**Homo sapiens TM9SF2, Transmembrane 9 superfamily member 2 (entries 1 to 250 of 1003)**

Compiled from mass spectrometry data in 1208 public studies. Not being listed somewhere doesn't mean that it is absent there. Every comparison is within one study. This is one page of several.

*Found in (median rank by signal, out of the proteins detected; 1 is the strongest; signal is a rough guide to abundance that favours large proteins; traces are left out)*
prostate cancer organoids | rank 320 of 7100 (1 study)
pheochromocytoma cells | rank 240 of 3600 (1 study)
colon goblet cells | rank 360 of 6800 (1 study)
low-grade serous ovarian cancer cells | rank 270 of 3400 (1 study)
NCI-H660 cells | rank 470 of 9500 (1 study)
bile duct | rank 380 of 4600 (1 study)
SW1463 cells | rank 540 of 8600 (1 study)
MKN45 cells | rank 340 of 2400 (1 study)
induced hepatocytes | rank 540 of 5900 (1 study)
intestinal organoid monolayers (Homo sapiens with microbial community) | rank 580 of 6300 (1 study)
IMR-90 cells | rank 660 of 7500 (1 study)
HEK293A cells | rank 510 of 4400 (1 study)
transplanted colon organoids | rank 530 of 4700 (1 study)
cultured adipocytes | rank 600 of 6000 (1 study)
Panc 10.05 cells | rank 580 of 5500 (1 study)
MFM223 and MDA-MB-231 cells | rank 670 of 6900 (1 study)
exocrine pancreas | rank 620 of 5800 (2 studies, 470 to 760)
OV231 cells | rank 690 of 7200 (1 study)
HepaRG cells | rank 400 of 2400 (1 study)
blastocyst | rank 630 of 5800 (1 study)
SU.86.86 cells | rank 740 of 7900 (1 study)
germinal vesicle oocytes | rank 650 of 6000 (1 study)
LPS141 cells | rank 710 of 6600 (1 study)
proximal tubular epithelial cells | rank 700 of 6400 (1 study)
KM12C cells | rank 760 of 6800 (1 study)
oocytes | rank 410 of 1900 (1 study)
patient-derived tumoroids | rank 780 of 6600 (1 study)
limbal epithelial stem cells | rank 620 of 4100 (1 study)
LM3 cells | rank 700 of 5300 (1 study)
KYSE-270 cells | rank 890 of 8300 (1 study)
placenta barrier model | rank 820 of 7000 (1 study)
pancreatic tumor epithelium | rank 560 of 3200 (1 study)
TT cells | rank 890 of 8100 (1 study)
liver sinusoidal endothelial cells | rank 820 of 6800 (1 study)
gastric cancer cell lines | rank 870 of 7500 (1 study)
SK-MEL-28 cells | rank 870 of 7000 (2 studies, 610 to 1100)
pancreas | rank 700 of 4400 (4 studies, 590 to 720)
meibomian gland carcinoma cells | rank 650 of 3800 (1 study)
bladder cancer cell lines | rank 750 of 4900 (1 study)
lentoid bodies | rank 1000 of 8700 (1 study)
BJ fibroblasts | rank 540 of 2500 (1 study)
amniotic fluid cells | rank 560 of 2700 (1 study)
mature monocyte-derived dendritic cells (Homo sapiens with human herpesvirus 2) | rank 670 of 3800 (1 study)
PEO1 cells | rank 860 of 6300 (1 study)
trophectoderm-like cells | rank 1000 of 8600 (1 study)
jejunal mucosa | rank 880 of 6400 (1 study)
pancreatic islets | rank 750 of 4700 (3 studies, 580 to 1300)
OVCAR-3 cells | rank 1000 of 8700 (2 studies, 530 to 1500)
bronchial epithelial cells | rank 750 of 4600 (2 studies, 600 to 910)
COR-L24 cells | rank 1000 of 8500 (1 study)
LS1034 cells | rank 990 of 7900 (1 study)
osteoblasts | rank 940 of 7100 (1 study)
bone marrow mesenchymal stem cells | rank 840 of 5500 (2 studies, 770 to 910)
bronchial epithelial cells (Homo sapiens with Severe acute respiratory syndrome-related coronavirus) | rank 830 of 5400 (1 study)
LX-2 cells | rank 970 of 7300 (2 studies, 880 to 1100)
hepatic progenitor cells | rank 660 of 3400 (1 study)
organotypic epidermis | rank 940 of 6700 (1 study)
iPSC-derived endothelial cells | rank 940 of 6700 (1 study)
Mono-Mac-6 cells | rank 900 of 6000 (1 study)
Purkinje cells | rank 680 of 3400 (1 study)
adipose-derived stem cells | rank 650 of 3100 (1 study)
pluripotent stem cells | rank 880 of 5600 (1 study)
hepatic stellate cells | rank 950 of 6400 (1 study)
CuFi-5 cells | rank 720 of 3700 (1 study)
UPMM2 cells | rank 650 of 3000 (1 study)
SW1990 cells | rank 1000 of 7000 (1 study)
jejunal enterocytes | rank 940 of 6200 (1 study)
3D bone model | rank 700 of 3300 (1 study)
bone marrow stromal stem cells | rank 730 of 3700 (1 study)
1411H cells | rank 560 of 2100 (1 study)
bronchial epithelial cells (Homo sapiens with Severe acute respiratory syndrome coronavirus 2) | rank 900 of 5400 (1 study)
iPSC-derived cardiomyocyte differentiation culture | rank 820 of 4400 (1 study)
LS180 cells | rank 1300 of 11000 (1 study)
dentate gyrus | rank 870 of 4900 (1 study)
ARPE-19 cells | rank 1000 of 6600 (2 studies, 780 to 1200)
colon mucosa | rank 770 of 3700 (4 studies, 400 to 1200)
BT40 cells | rank 860 of 4600 (1 study)
N/TERT-1 keratinocytes | rank 1000 of 6900 (1 study)
mature monocyte-derived dendritic cells | rank 780 of 3800 (1 study)
1321N1 cells | rank 1300 of 11000 (1 study)
UPMM3 cells | rank 730 of 3200 (1 study)
MM6 cells | rank 990 of 5900 (1 study)
HBLAK cells | rank 640 of 2400 (1 study)
iPSC-derived astrocytes | rank 1100 of 6800 (4 studies, 740 to 4000)
iPSC-derived astrocytes (Homo sapiens with JC polyomavirus) | rank 1100 of 7600 (1 study)
OCI-Ly1 cells | rank 1200 of 7900 (1 study)
HSMM-C3 cells | rank 840 of 4100 (1 study)
bone marrow mesenchymal progenitor cells | rank 770 of 3500 (1 study)
astrocytes (Homo sapiens with Severe acute respiratory syndrome coronavirus 2) | rank 980 of 5600 (1 study)
U-87 MG cells | rank 940 of 5200 (4 studies, 540 to 1700)
ileum | rank 780 of 3500 (1 study)
jejunal enteroids | rank 1100 of 6700 (1 study)
astrocytes (Homo sapiens with Human immunodeficiency virus 1 with Severe acute respiratory syndrome coronavirus 2) | rank 980 of 5600 (1 study)
WM239A cells | rank 1100 of 7200 (1 study)
liver metastasis | rank 1100 of 7000 (1 study)
CD4+ CAR-T cells | rank 950 of 5100 (1 study)
SK-BR-3 cells | rank 990 of 5600 (3 studies, 800 to 1500)
MRC-5 cells | rank 1000 of 5900 (1 study)
pericytes | rank 1100 of 6500 (1 study)
H441 cells | rank 1200 of 7600 (3 studies, 840 to 1900)
blood | rank 780 of 3400 (1 study)
articular chondrocytes | rank 1100 of 7200 (1 study)
PL-21 cells | rank 1000 of 5700 (1 study)
cultured cancer cells | rank 1200 of 8300 (1 study)
D283 Med cells | rank 1300 of 9600 (1 study)
peripheral blood AML blasts | rank 1000 of 5500 (1 study)
kidney tubular epithelial cells | rank 1300 of 9200 (1 study)
KM12SM cells | rank 1100 of 6700 (1 study)
umbilical vein endothelial cells | rank 1000 of 5600 (4 studies, 940 to 1500)
enteroids | rank 1100 of 6300 (1 study)
intestinal epithelial cell monolayers | rank 1000 of 5500 (1 study)
AGS cells | rank 1000 of 5300 (3 studies, 930 to 1200)
Merkel cell carcinoma xenograft tumor (Homo sapiens with Mus musculus) | rank 1500 of 11000 (1 study)
CHP-212 cells | rank 620 of 1900 (1 study)
Huh7 cells | rank 1200 of 7300 (10 studies, middle half 970 to 1600)
NUGC-4 cells | rank 690 of 2300 (1 study)
MRC-5 cells (Homo sapiens with Simian adenovirus Y25 with Severe acute respiratory syndrome coronavirus 2) | rank 1100 of 5900 (1 study)
metastatic pancreatic ductal adenocarcinoma tumor | rank 1200 of 7000 (1 study)
differentiated neural progenitor cells | rank 1100 of 5900 (1 study)
nasal epithelium ALI culture | rank 940 of 4300 (1 study)
HFF cells infected with parasites (Toxoplasma gondii with Homo sapiens) | rank 910 of 4000 (1 study)
PC-3 and PC-3M cells | rank 750 of 2600 (1 study)
2-cell embryo | rank 1100 of 6100 (1 study)
nasal epithelium ALI culture (Homo sapiens with Severe acute respiratory syndrome coronavirus 2) | rank 960 of 4300 (1 study)
MDA-MB-468 cells | rank 1100 of 5600 (5 studies, 620 to 1700)
VCaP cells | rank 1200 of 6300 (2 studies, 570 to 1800)
giant cell tumor of bone cells | rank 1200 of 7000 (1 study)
MOLM-13 cells | rank 1100 of 5800 (3 studies, 1100 to 1500)
monocyte-derived mature dendritic cells (Homo sapiens with Human alphaherpesvirus 2) | rank 920 of 3900 (1 study)
hepatocyte-like cells | rank 840 of 3300 (1 study)
pancreatic cancer cells | rank 1200 of 6300 (3 studies, 860 to 2000)
KM12L4a cells | rank 1100 of 5600 (1 study)
induced pluripotent stem cells | rank 1300 of 7300 (17 studies, middle half 1200 to 1700)
HepG2 cells | rank 1100 of 5800 (21 studies, middle half 980 to 1400)
exocrine pancreas parenchyma | rank 1100 of 5900 (1 study)
OE19 cells | rank 850 of 3200 (1 study)
Ishikawa cells | rank 1100 of 5400 (2 studies, 910 to 1300)
A549-ACE2 cells (Homo sapiens with Severe acute respiratory syndrome-related coronavirus) | rank 1100 of 5700 (1 study)
colon | rank 990 of 4300 (8 studies, middle half 700 to 1400)
HPNE cells | rank 1100 of 4900 (1 study)
prostate cancer cells | rank 1300 of 7100 (3 studies, 1200 to 2200)
prostate tumor orthograft (Homo sapiens with Mus musculus) | rank 820 of 3000 (1 study)
BE(2)-C cells | rank 1300 of 7400 (1 study)
PLB-985 cells | rank 1200 of 5900 (1 study)
U251 cells | rank 1100 of 5400 (3 studies, 1000 to 1200)
HBEC3-KT cells | rank 1000 of 4600 (1 study)
monocyte-derived mature dendritic cells (Homo sapiens with Human alphaherpesvirus 1) | rank 950 of 3900 (1 study)
RT-112 cells | rank 770 of 2600 (2 studies, 630 to 920)
HL-60 cells | rank 1100 of 5400 (5 studies, 900 to 1700)
brain microvascular endothelial cells | rank 1100 of 4900 (5 studies, 890 to 1100)
iPSC-derived cardioids | rank 1000 of 4600 (1 study)
retinal pigment epithelium | rank 1300 of 7100 (1 study)
K029A cells | rank 1300 of 6600 (1 study)
iPSC-derived neurons | rank 1300 of 6800 (6 studies, 510 to 2800)
lung microvascular endothelial cells | rank 1000 of 4600 (1 study)
MEL202 R625G-DEG cells | rank 1400 of 7900 (1 study)
A431 cells | rank 1400 of 7900 (3 studies, 1300 to 2300)
naive pluripotent stem cells | rank 1000 of 4300 (1 study)
decidua | rank 680 of 1900 (1 study)
SIG-M5 cells | rank 1200 of 5800 (1 study)
blood platelets | rank 800 of 2600 (4 studies, 520 to 2600)
Ewing sarcoma cells | rank 1300 of 7300 (1 study)
NCH82 cells | rank 800 of 2600 (1 study)
HaCaT cells | rank 1300 of 6600 (5 studies, 620 to 1700)
A-498 cells | rank 1200 of 5300 (2 studies, 1100 to 1200)
triple-negative breast cancer cells | rank 750 of 2300 (1 study)
colon organoids | rank 1200 of 5400 (2 studies, 1100 to 1200)
brain organoids (Homo sapiens with Oropouche virus) | rank 1100 of 5200 (1 study)
monocyte-derived mature dendritic cells | rank 990 of 3900 (1 study)
NCI-H1568 cells | rank 1400 of 7200 (1 study)
aortic valve | rank 990 of 3800 (1 study)
dermal fibroblasts | rank 1200 of 5700 (9 studies, middle half 850 to 1500)
HUVEC | rank 1300 of 6500 (5 studies, 1100 to 1800)
monocyte-derived macrophages | rank 1200 of 5700 (7 studies, 700 to 2300)
craniopharyngioma | rank 980 of 3600 (1 study)
HT-29 cells | rank 1400 of 7100 (6 studies, 620 to 3000)
OKF6/TERT1 cells | rank 1000 of 4100 (1 study)
pancreatic duct-like organoids | rank 1200 of 5200 (2 studies, 670 to 1700)
SK-MEL-147 cells | rank 1500 of 8000 (1 study)
intracellular in epithelial cells (Pseudomonas aeruginosa with Homo sapiens) | rank 1100 of 4200 (1 study)
EA.hy926 cells | rank 1500 of 7900 (2 studies, 940 to 2000)
mature monocyte-derived dendritic cells (Homo sapiens with human herpesvirus 1) | rank 1000 of 3800 (1 study)
EGI-1 cells | rank 1300 of 5800 (1 study)
NT2-D1 cells | rank 1200 of 4800 (1 study)
HT-1080 cells | rank 1200 of 5000 (5 studies, 860 to 2200)
hTERT RPE-1 cells | rank 1400 of 7100 (3 studies, 1400 to 1900)
OPM-2 cells | rank 1500 of 8100 (1 study)
OMM2.3 cells | rank 960 of 3300 (1 study)
LN-229 cells | rank 910 of 2900 (1 study)
colorectal tumor | rank 1100 of 4000 (5 studies, 770 to 1400)
H1944 cells | rank 880 of 2700 (1 study)
pericytes (Homo sapiens with Human immunodeficiency virus 1 with Severe acute respiratory syndrome coronavirus 2) | rank 1400 of 6500 (1 study)
A549 cells (Homo sapiens with Simian adenovirus Y25 with Severe acute respiratory syndrome coronavirus 2) | rank 1400 of 6400 (1 study)
HCC1937 cells | rank 1100 of 4100 (1 study)
NB1 cells | rank 1600 of 8300 (2 studies, 1400 to 1700)
H292 cells | rank 700 of 1700 (1 study)
iPSC-derived cardiac cells | rank 1400 of 6800 (1 study)
CD4+ T cells | rank 1500 of 7700 (2 studies, 900 to 2100)
NCI-H292 cells | rank 780 of 2000 (1 study)
CD34+ bone marrow cells | rank 1100 of 4100 (1 study)
peripheral blood leukemia cells | rank 1300 of 5600 (3 studies, 1100 to 1700)
pericytes (Homo sapiens with Severe acute respiratory syndrome coronavirus 2) | rank 1400 of 6500 (1 study)
blood outgrowth endothelial cells | rank 1600 of 8300 (1 study)
pancreatic tumor | rank 1300 of 5100 (4 studies, 940 to 2000)
Capan-2 cells | rank 870 of 2400 (3 studies, 610 to 910)
SW480 cells | rank 1400 of 6700 (8 studies, middle half 1200 to 1600)
cardiac endothelial cells | rank 1600 of 8400 (1 study)
HMC3 cells | rank 1600 of 8100 (2 studies)
liver spheroids | rank 1100 of 3700 (2 studies, 1000 to 1200)
CD8+ T cells | rank 820 of 2100 (2 studies, 700 to 940)
platelets | rank 1000 of 3300 (6 studies, 700 to 2000)
keratinocytes | rank 1100 of 4100 (6 studies, 830 to 2000)
olfactory mucosa | rank 1000 of 3300 (1 study)
OV81.2 cells | rank 1500 of 7200 (1 study)
meningioma | rank 840 of 2100 (1 study)
OVSAHO cells | rank 1300 of 5000 (1 study)
low-density neutrophils | rank 1000 of 3200 (1 study)
glioma stem cells | rank 1500 of 7000 (3 studies, 1000 to 1600)
granulosa cells | rank 1100 of 4000 (4 studies, 590 to 1200)
QH cells | rank 1100 of 3500 (1 study)
liver endothelial cells | rank 1700 of 8400 (1 study)
A549 cells (Homo sapiens with Human adenovirus C serotype 5) | rank 1400 of 5600 (1 study)
patient-derived glioblastoma cells | rank 1200 of 4100 (1 study)
CD8+ CAR-T cells | rank 1500 of 6400 (1 study)
PC-3 cells | rank 1400 of 5800 (10 studies, middle half 1200 to 1700)
osteosarcoma cells | rank 1500 of 7100 (1 study)
SW620 cells | rank 1500 of 6500 (5 studies, 1200 to 1700)
amnion | rank 840 of 2100 (1 study)
BT-549 cells | rank 1400 of 5900 (4 studies, 1100 to 2200)
T47D cells | rank 1300 of 4800 (7 studies, 960 to 2300)
pancreatic stroma | rank 1300 of 5300 (1 study)
QBI-293 cells | rank 1500 of 7000 (1 study)
neural stem cells | rank 1700 of 8400 (2 studies, 1500 to 1900)
head and neck squamous cell carcinoma tumor | rank 1800 of 9200 (1 study)
brain endothelial cells | rank 1700 of 8500 (1 study)
kidney endothelial cells | rank 1700 of 8500 (1 study)
pancreatic stellate cells | rank 1200 of 4200 (1 study)
lymphoma cell lines | rank 1800 of 9100 (1 study)
SD-1 cells | rank 1400 of 5700 (1 study)
OSU-CLL cells | rank 540 of 840 (1 study)
KG-1 cells | rank 1500 of 6000 (1 study)
A549-ACE2 cells (Homo sapiens with Severe acute respiratory syndrome coronavirus 2) | rank 1400 of 5700 (3 studies, 1100 to 1600)
telencephalic organoids | rank 1400 of 5900 (1 study)
JHOC-5 cells | rank 1600 of 6900 (2 studies, 1300 to 1900)
MKL-1 cells (Homo sapiens with Merkel cell polyomavirus) | rank 1200 of 3900 (1 study)
MCF7 and T47D cells | rank 1600 of 7400 (1 study)
hESC-derived organoids | rank 1600 of 7200 (1 study)
A549 cells | rank 1500 of 6300 (27 studies, middle half 1200 to 2000)
lung endothelial cells | rank 1800 of 8500 (1 study)
chorionic villi | rank 740 of 1500 (1 study)